## Macaca fascicularis Poly(ADP-ribose) glycohydrolase ARH3 (EGM_00474)

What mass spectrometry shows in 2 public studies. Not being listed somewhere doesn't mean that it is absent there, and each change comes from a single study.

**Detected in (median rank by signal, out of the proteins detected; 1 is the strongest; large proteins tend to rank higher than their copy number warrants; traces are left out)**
* spinal cord | #2100 of 5200 (1 study)
* cerebral cortex | #2200 of 5300 (1 study)
* liver | #2300 of 4300 (1 study)